## RPL13A (Large ribosomal subunit protein uL13), Homo sapiens (entries 1 to 277 of 1111)

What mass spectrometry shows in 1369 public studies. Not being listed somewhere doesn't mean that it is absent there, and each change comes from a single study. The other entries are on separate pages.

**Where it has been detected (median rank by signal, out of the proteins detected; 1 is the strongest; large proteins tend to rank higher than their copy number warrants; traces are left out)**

- IMR-90 cells [rank 20 of 7500 (1 study)]
- hematopoietic stem cells [rank 38 of 3500 (1 study)]
- imBMEP-A cells [rank 49 of 3500 (1 study)]
- H1792 cells [rank 46 of 2900 (1 study)]
- RCC4 cells [rank 69 of 6300 (1 study)]
- ES-2 cells [rank 68 of 4800 (1 study)]
- Flp-In T-REx 293 cells [rank 90 of 8300 (1 study)]
- VL-17A cells [rank 87 of 6100 (1 study)]
- trophectoderm-like cells [rank 110 of 8600 (1 study)]
- IGROV1 cells [rank 85 of 5200 (1 study)]
- NIH:OVCAR-3 cells [rank 84 of 4900 (1 study)]
- HMy2.C1R cells [rank 110 of 7700 (1 study)]
- fibroblasts (Homo sapiens with Human betaherpesvirus 5) [rank 110 of 6900 (1 study)]
- valve interstitial cells [rank 110 of 7600 (1 study)]
- lymphoma cell lines [rank 120 of 9100 (1 study)]
- QBI-293 cells [rank 110 of 7000 (1 study)]
- SK-MEL-2 cells [rank 110 of 6600 (1 study)]
- aortic smooth muscle cells [rank 100 of 5300 (1 study)]
- ChiPS4 cells [rank 91 of 3900 (1 study)]
- JHOC-5 cells [rank 130 of 6900 (2 studies, 88 to 170)]
- BLM cells [rank 140 of 7700 (1 study)]
- OVSAHO cells [rank 120 of 5000 (1 study)]
- iPSC-derived dopaminergic neurons [rank 150 of 8800 (1 study)]
- LPS141 cells [rank 130 of 6600 (1 study)]
- rectal cancer [rank 100 of 4000 (1 study)]
- NCI-H2030 cells [rank 130 of 6200 (1 study)]
- A2780 cells [rank 140 of 7300 (3 studies, 69 to 340)]
- CaOV3 cells [rank 120 of 5000 (1 study)]
- HT-1080 cells [rank 160 of 8200 (3 studies, 140 to 210)]
- SiHa cells (Homo sapiens with Human papillomavirus type 16) [rank 110 of 3900 (1 study)]
- CD8+ CAR-T cells [rank 140 of 6400 (1 study)]
- DAOY cells [rank 140 of 5900 (2 studies, 120 to 150)]
- LNCaP AI cells [rank 150 of 6700 (1 study)]
- SK-MEL-147 cells [rank 160 of 8000 (1 study)]
- KURAMOCHI cells [rank 130 of 5100 (1 study)]
- OCI cells [rank 100 of 2900 (1 study)]
- AC16 cells [rank 150 of 6500 (2 studies, 90 to 210)]
- endothelial colony forming cells [rank 170 of 8300 (1 study)]
- MFM223 and MDA-MB-231 cells [rank 160 of 6900 (1 study)]
- SK-MEL-28 cells [rank 170 of 7000 (2 studies, 82 to 250)]
- RD cells [rank 180 of 7700 (2 studies, 150 to 200)]
- pancreatic neuroendocrine neoplasm [rank 170 of 7000 (1 study)]
- H9 embryonic stem cells [rank 140 of 4600 (1 study)]
- HK-2 cells [rank 140 of 4600 (2 studies)]
- KM12C cells [rank 170 of 6800 (1 study)]
- pancreas [rank 150 of 5400 (4 studies, 88 to 530)]
- PEO1 cells [rank 170 of 6300 (1 study)]
- LS180 cells [rank 220 of 11000 (1 study)]
- tumor [rank 170 of 6200 (1 study)]
- A375R cells [rank 160 of 5600 (1 study)]
- OKF6/TERT1 cells [rank 140 of 4100 (1 study)]
- SW480 cells [rank 180 of 6500 (7 studies, 120 to 620)]
- AGS cells [rank 160 of 5300 (3 studies, 140 to 160)]
- T2 cells [rank 150 of 4700 (1 study)]
- EGI-1 cells [rank 170 of 5800 (1 study)]
- SCC61 cells [rank 130 of 3300 (1 study)]
- glioma stem cells [rank 190 of 7000 (3 studies, 170 to 370)]
- iPSC-derived cardiomyocyte differentiation culture [rank 150 of 4400 (1 study)]
- HAP1 cells [rank 190 of 7100 (9 studies, middle half 130 to 290)]
- HEL cells [rank 170 of 5500 (1 study)]
- brain endothelial cells [rank 220 of 8500 (1 study)]
- patient-derived tumoroids [rank 190 of 6600 (1 study)]
- T24 cells [rank 130 of 3000 (3 studies, 58 to 280)]
- Ishikawa cells [rank 170 of 5400 (2 studies, 120 to 230)]
- SH-SY5Y cells [rank 200 of 7300 (14 studies, middle half 190 to 330)]
- HaCaT cells (Homo sapiens with Human alphaherpesvirus 1) [rank 180 of 5800 (1 study)]
- kidney endothelial cells [rank 220 of 8500 (1 study)]
- OV81.2 cells [rank 200 of 7200 (1 study)]
- double-positive cells [rank 180 of 5800 (1 study)]
- MCF10A cells [rank 180 of 5600 (9 studies, middle half 170 to 230)]
- pericytes [rank 200 of 6500 (1 study)]
- neural progenitor cells [rank 200 of 6500 (4 studies, 21 to 420)]
- BEAS-2B cells [rank 180 of 5100 (2 studies, 130 to 220)]
- Merkel cell carcinoma xenograft tumor (Homo sapiens with Mus musculus) [rank 250 of 11000 (1 study)]
- T-REx-293 cells [rank 210 of 7100 (2 studies, 57 to 360)]
- Flp-In 293 cells [rank 220 of 7700 (1 study)]
- KCNR cells [rank 230 of 8700 (1 study)]
- CD4+CCR6+ T cells [rank 180 of 5000 (1 study)]
- cultured cancer cells [rank 230 of 8300 (1 study)]
- H1299 cells [rank 220 of 7300 (3 studies, 170 to 250)]
- osteosarcoma cells [rank 210 of 7100 (1 study)]
- low-grade serous ovarian carcinoma cell lines [rank 190 of 5500 (1 study)]
- OVCAR-3 cells [rank 220 of 7300 (3 studies, 190 to 230)]
- liver sinusoidal endothelial cells [rank 210 of 6800 (1 study)]
- bone marrow mesenchymal stem cells [rank 190 of 5500 (2 studies, 120 to 270)]
- Huh7 cells [rank 210 of 6500 (14 studies, middle half 140 to 250)]
- prostate cancer organoids [rank 220 of 7100 (1 study)]
- CD4+ CAR-T cells [rank 190 of 5100 (1 study)]
- HT-29 cells [rank 220 of 7100 (6 studies, 98 to 1400)]
- EA.hy926 cells [rank 230 of 7900 (2 studies, 90 to 380)]
- HD-MB03 cells [rank 170 of 4300 (2 studies, 120 to 230)]
- SD-1 cells [rank 200 of 5700 (1 study)]
- CD4+ T cells [rank 230 of 7700 (3 studies, 180 to 480)]
- KM12SM cells [rank 220 of 6700 (1 study)]
- hTERT RPE-1 cells [rank 230 of 7100 (3 studies, 160 to 940)]
- LUHMES cells [rank 180 of 4700 (2 studies, 140 to 230)]
- HEK293 cells [rank 200 of 5700 (44 studies, middle half 140 to 290)]
- osteoblasts [rank 230 of 7100 (1 study)]
- MOLM-13 cells [rank 210 of 5800 (3 studies, 75 to 330)]
- OPM-2 cells [rank 250 of 8100 (1 study)]
- MelJuSo cells [rank 200 of 5000 (2 studies, 180 to 210)]
- blood outgrowth endothelial cells [rank 250 of 8300 (1 study)]
- BT-549 cells [rank 210 of 5900 (4 studies, 91 to 550)]
- lung endothelial cells [rank 260 of 8500 (1 study)]
- LS174T cells [rank 190 of 4700 (2 studies, 100 to 280)]
- skin organoid epidermis [rank 230 of 7100 (1 study)]
- MD55A3 cells [rank 250 of 7700 (1 study)]
- U251 cells [rank 210 of 5400 (3 studies, 48 to 710)]
- microglia [rank 240 of 7200 (1 study)]
- nasal epithelium ALI culture (Homo sapiens with Severe acute respiratory syndrome coronavirus 2) [rank 190 of 4300 (1 study)]
- HepG2 cells [rank 220 of 5800 (21 studies, middle half 160 to 500)]
- DU145 cells [rank 220 of 6200 (2 studies, 180 to 270)]
- gingival fibroblasts (Homo sapiens with Human alphaherpesvirus 1) [rank 210 of 5200 (1 study)]
- PSN1 cells [rank 270 of 8900 (1 study)]
- KM12 cells [rank 210 of 5500 (2 studies, 180 to 250)]
- iPSC-derived neurons [rank 240 of 6600 (5 studies, 170 to 370)]
- Ramos cells [rank 190 of 4500 (5 studies, 54 to 410)]
- nasal epithelium ALI culture [rank 190 of 4300 (1 study)]
- LP-1 cells [rank 260 of 8100 (1 study)]
- OV231 cells [rank 250 of 7200 (1 study)]
- A549 cells (Homo sapiens with Influenza A virus) [rank 250 of 7100 (4 studies, 150 to 360)]
- SW620 cells [rank 210 of 5000 (6 studies, 160 to 590)]
- mesangial cells [rank 240 of 6800 (1 study)]
- TIG-3 cells [rank 240 of 6700 (1 study)]
- K562 cells [rank 230 of 6100 (21 studies, middle half 110 to 340)]
- A549 cells (Homo sapiens with Severe acute respiratory syndrome coronavirus 2) [rank 230 of 6000 (2 studies, 130 to 340)]
- neurons [rank 230 of 5800 (1 study)]
- LX-2 cells [rank 260 of 7300 (2 studies, 230 to 290)]
- Panc 10.05 cells [rank 220 of 5500 (1 study)]
- BJ-5ta cells [rank 240 of 6400 (1 study)]
- CHME3 cells [rank 190 of 3800 (1 study)]
- jejunal enteroids [rank 250 of 6700 (1 study)]
- 293T cells (Homo sapiens with Severe acute respiratory syndrome coronavirus 2) [rank 270 of 7600 (1 study)]
- T-ALL cells [rank 270 of 7500 (1 study)]
- hepatic stellate cells [rank 250 of 6400 (1 study)]
- MV4-11 cells [rank 250 of 6300 (6 studies, 55 to 390)]
- RKO cells [rank 230 of 5600 (8 studies, middle half 200 to 420)]
- U1 cells (Homo sapiens with Human immunodeficiency virus 1) [rank 250 of 6400 (1 study)]
- SK-N-BE(2) cells [rank 250 of 6600 (2 studies, 59 to 450)]
- aortic endothelial cells [rank 250 of 6100 (2 studies)]
- PANC-1 cells [rank 240 of 5600 (8 studies, middle half 190 to 320)]
- HEK293 Flp-In cells [rank 290 of 8400 (1 study)]
- mobilized peripheral blood CD34+ cells [rank 290 of 8300 (1 study)]
- intermediate monocytes [rank 200 of 4100 (1 study)]
- JeKo-1 cells [rank 240 of 5500 (1 study)]
- liver endothelial cells [rank 300 of 8400 (1 study)]
- iPSC-derived cardiac cells [rank 270 of 6800 (1 study)]
- H460 cells [rank 220 of 4800 (2 studies, 110 to 330)]
- HFFF2 cells (Homo sapiens with Human betaherpesvirus 5) [rank 270 of 6800 (1 study)]
- NCI-H660 cells [rank 320 of 9500 (1 study)]
- skin tumor [rank 190 of 3500 (2 studies, 180 to 200)]
- MAST109 cells [rank 300 of 8700 (1 study)]
- Huh7 cells (Homo sapiens with SARS coronavirus) [rank 260 of 6500 (1 study)]
- 1321N1 cells [rank 340 of 11000 (1 study)]
- gastric cancer cell lines [rank 280 of 7500 (1 study)]
- BE(2)-C cells [rank 240 of 5400 (2 studies, 200 to 280)]
- Mast97 cells [rank 310 of 8700 (1 study)]
- NCI-H1975 cells [rank 240 of 5500 (2 studies, 200 to 290)]
- SKOV3-IP1 cells [rank 260 of 6300 (1 study)]
- induced pluripotent stem cells [rank 270 of 6700 (19 studies, middle half 180 to 420)]
- giant cell tumor of bone cells [rank 280 of 7000 (1 study)]
- SEM cells [rank 300 of 8100 (1 study)]
- MIA PaCa-2 cells [rank 250 of 5600 (10 studies, middle half 180 to 380)]
- ovarian carcinoma [rank 220 of 4400 (1 study)]
- SNU-C5 cells (Homo sapiens with Escherichia coli) [rank 320 of 9100 (1 study)]
- DKFZ-BT40 cells [rank 250 of 5600 (1 study)]
- exocrine pancreas [rank 260 of 5800 (2 studies, 150 to 360)]
- leukemic stem/progenitor cells [rank 300 of 7800 (1 study)]
- mesenchymal stem cells [rank 270 of 6300 (3 studies, 88 to 850)]
- iPSC-derived endothelial cells [rank 280 of 6700 (1 study)]
- myotubes [rank 170 of 2500 (3 studies, 170 to 470)]
- olfactory neuroepithelial cells [rank 190 of 2900 (1 study)]
- OECM-1 cells [rank 280 of 6700 (1 study)]
- fibroblasts (Homo sapiens with human cytomegalovirus) [rank 280 of 6600 (1 study)]
- Jurkat cells [rank 270 of 5900 (18 studies, middle half 130 to 400)]
- dermal microvascular endothelial cells [rank 290 of 6700 (2 studies, 190 to 380)]
- LN-18 cells [rank 170 of 2300 (1 study)]
- A431 cells [rank 280 of 6200 (4 studies, 190 to 640)]
- cortical plate [rank 180 of 2600 (1 study)]
- Huh7 cells (Homo sapiens with MERS coronavirus) [rank 290 of 6900 (1 study)]
- OSU-CLL cells [rank 100 of 840 (1 study)]
- OMM2.3 cells [rank 200 of 3300 (1 study)]
- SNU-C5 cells [rank 320 of 8000 (1 study)]
- Huh7 cells (Homo sapiens with Severe acute respiratory syndrome coronavirus 2) [rank 280 of 5900 (2 studies, 270 to 290)]
- NB1 cells [rank 330 of 8300 (2 studies, 230 to 430)]
- metastatic pancreatic ductal adenocarcinoma tumor [rank 300 of 7000 (1 study)]
- ovarian tumor [rank 310 of 7300 (3 studies, 250 to 660)]
- AMO-1 cells [rank 230 of 3900 (2 studies, 81 to 380)]
- OCI-AML3 cells [rank 240 of 4300 (3 studies, 160 to 470)]
- A549 cells (Homo sapiens with Simian adenovirus Y25 with Severe acute respiratory syndrome coronavirus 2) [rank 290 of 6400 (1 study)]
- HFE145 cells [rank 180 of 2400 (1 study)]
- lung adenocarcinoma cells [rank 280 of 5600 (3 studies, 130 to 650)]
- MRC-5 cells (Homo sapiens with Simian adenovirus Y25 with Severe acute respiratory syndrome coronavirus 2) [rank 280 of 5900 (1 study)]
- SK-HEP-1 cells [rank 220 of 3600 (1 study)]
- articular chondrocytes [rank 310 of 7200 (1 study)]
- 293T cells [rank 270 of 5400 (2 studies, 260 to 280)]
- MEG-01 cells [rank 320 of 7300 (2 studies, 140 to 500)]
- SK-N-BE(2)-C cells [rank 250 of 4700 (1 study)]
- Huh7 xenograft tumor (Homo sapiens with Mus musculus) [rank 250 of 4400 (1 study)]
- HCT116 cells [rank 280 of 5700 (29 studies, middle half 180 to 400)]
- embryonic stem cells [rank 310 of 7100 (6 studies, 140 to 1100)]
- A549 cells [rank 300 of 6300 (28 studies, middle half 180 to 450)]
- H4 neuroglioma cells [rank 220 of 3500 (1 study)]
- THP-1 cells (Homo sapiens with Semliki Forest virus) [rank 260 of 4900 (1 study)]
- HFF-1 cells [rank 260 of 4700 (4 studies, 110 to 1300)]
- colon cancer cells [rank 290 of 6100 (1 study)]
- adipose-derived stem cells [rank 210 of 3100 (1 study)]
- SUM159PT cells [rank 280 of 5600 (5 studies, 99 to 680)]
- bone marrow-derived mesenchymal stromal cells [rank 97 of 650 (1 study)]
- HMEC-1 cells [rank 220 of 3300 (1 study)]
- SK-OV-3 cells [rank 270 of 4900 (2 studies, 110 to 420)]
- kidney tubular epithelial cells [rank 370 of 9200 (1 study)]
- pancreatic islets [rank 260 of 4700 (3 studies, 98 to 620)]
- SK-N-SH cells (Homo sapiens with Japanese encephalitis virus) [rank 220 of 3200 (1 study)]
- A375 cells [rank 290 of 5600 (14 studies, middle half 170 to 370)]
- iPSC-derived midbrain progenitor cells [rank 310 of 6700 (1 study)]
- WM239A cells [rank 330 of 7200 (1 study)]
- D283 Med cells [rank 380 of 9600 (1 study)]
- cardiac endothelial cells [rank 350 of 8400 (1 study)]
- SK-N-SH cells [rank 220 of 3300 (1 study)]
- ventricular zone [rank 200 of 2600 (1 study)]
- brainstem organoids [rank 210 of 3000 (1 study)]
- SK-N-SH cells (Homo sapiens with West Nile virus) [rank 220 of 3200 (1 study)]
- HGEK-16 gingival keratinocytes [rank 220 of 3100 (1 study)]
- HFFF-TERT fibroblasts (Homo sapiens with Human betaherpesvirus 5) [rank 320 of 7000 (2 studies, 230 to 420)]
- HGEK-16 gingival keratinocytes (Homo sapiens with Aggregatibacter aphrophilus) [rank 220 of 3300 (1 study)]
- DLD-1 cells [rank 260 of 4200 (8 studies, middle half 140 to 390)]
- cytotrophoblast progenitor cells [rank 210 of 2900 (1 study)]
- tumor pericytes [rank 300 of 5600 (1 study)]
- umbilical vein endothelial cells [rank 260 of 4100 (6 studies, 96 to 430)]
- U-937 cells [rank 280 of 4900 (7 studies, 120 to 550)]
- HEK293T cells [rank 280 of 4900 (47 studies, middle half 190 to 440)]
- 143B cells [rank 270 of 4500 (1 study)]
- cholangiocytes [rank 350 of 7500 (1 study)]
- A549-ACE2 cells (Homo sapiens with Severe acute respiratory syndrome-related coronavirus) [rank 310 of 5700 (1 study)]
- Huh-7 Lunet cells [rank 210 of 2700 (1 study)]
- HPNE cells [rank 290 of 4900 (1 study)]
- Huh1 cells [rank 310 of 5900 (2 studies, 130 to 500)]
- 22Rv1 cells [rank 290 of 5100 (9 studies, middle half 160 to 800)]
- urothelial cells (Homo sapiens with BK polyomavirus) [rank 350 of 7500 (1 study)]
- mature scar [rank 150 of 1400 (1 study)]
- HFF-1 cells (Homo sapiens with Human betaherpesvirus 5) [rank 290 of 5100 (1 study)]
- MDA-MB-231 cells [rank 280 of 4600 (36 studies, middle half 180 to 510)]
- PC-3 and PC-3M cells [rank 210 of 2600 (1 study)]
- urothelial cells [rank 360 of 7500 (1 study)]
- MM.1S cells [rank 310 of 5400 (7 studies, 120 to 1400)]
- HaCaT cells [rank 200 of 2300 (10 studies, middle half 180 to 320)]
- WM-266-4 cells [rank 210 of 2500 (1 study)]
- differentiated neural progenitor cells [rank 330 of 5900 (1 study)]
- OCI-AML2 cells [rank 310 of 5200 (2 studies, 180 to 430)]
- WM989-A6-G3 cells [rank 72 of 280 (1 study)]
- liver microtissues [rank 160 of 1300 (1 study)]
- stem cell-derived cerebral organoids [rank 320 of 5600 (1 study)]
- distal colon [rank 170 of 1600 (1 study)]
- renal proximal tubular epithelial cells [rank 370 of 7500 (1 study)]
- 1BR3-hTERT cells [rank 370 of 7400 (1 study)]
- HUVEC [rank 340 of 6000 (7 studies, 140 to 720)]
- pancreatic stellate cells [rank 230 of 2800 (2 studies, 220 to 240)]
- HGEK-16 gingival keratinocytes (Homo sapiens with Aggregatibacter actinomycetemcomitans) [rank 250 of 3300 (1 study)]
- U2OS cells [rank 330 of 5700 (16 studies, middle half 200 to 460)]
- H1944 cells [rank 220 of 2700 (1 study)]
- LNCaP cells [rank 310 of 5000 (8 studies, middle half 220 to 420)]
- OCI-AML5 cells [rank 340 of 5900 (1 study)]
- ARPE-19 cells [rank 360 of 6600 (2 studies, 280 to 430)]
- choroid plexus organoids [rank 350 of 6300 (1 study)]
- renal proximal tubular epithelial cells (Homo sapiens with BK polyomavirus) [rank 380 of 7500 (1 study)]
- C1R cells [rank 210 of 2200 (1 study)]
- thyroid gland [rank 280 of 4000 (3 studies, 190 to 920)]
- GSC456 glioblastoma stem cells [rank 370 of 7000 (1 study)]
- AC16 cells (Homo sapiens with Severe acute respiratory syndrome coronavirus 2) [rank 290 of 4400 (1 study)]
- KG-1 cells [rank 350 of 6000 (1 study)]
- A673 cells [rank 340 of 5900 (2 studies, 260 to 430)]
- HEK293A cells [rank 300 of 4400 (1 study)]
- SU.86.86 cells [rank 400 of 7900 (1 study)]
- cancer cell lines [rank 380 of 6900 (2 studies, 280 to 470)]
- SK-N-SH cells (Homo sapiens with Severe acute respiratory syndrome coronavirus 2) [rank 310 of 4600 (1 study)]
- SNU-423 cells [rank 370 of 6600 (1 study)]